G protein-coupled receptor 89B (Gpr89b), Rattus norvegicus

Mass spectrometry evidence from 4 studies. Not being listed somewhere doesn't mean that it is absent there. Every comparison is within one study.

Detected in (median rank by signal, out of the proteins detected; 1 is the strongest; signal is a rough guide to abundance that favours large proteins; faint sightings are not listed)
INS-1E cells — no. 3300 of 10000 (1 study)
liver — no. 3500 of 5600 (2 studies, 2800 to 4100)
frontal cortex — no. 4200 of 6700 (1 study)

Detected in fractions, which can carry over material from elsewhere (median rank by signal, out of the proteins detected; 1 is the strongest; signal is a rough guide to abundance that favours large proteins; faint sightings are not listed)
INS-1E cells, membranes — no. 1600 of 9300 (1 study)

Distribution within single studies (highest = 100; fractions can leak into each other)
fractions of INS-1E cells: membranes 100, whole 36, nucleus 24

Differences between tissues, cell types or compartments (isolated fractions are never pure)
Rattus norvegicus INS-1E cells | membrane fraction vs total lysate | 2.2× higher (n=3)
Rattus norvegicus INS-1E cells | nucleus vs total lysate | 1.5× lower (n=3)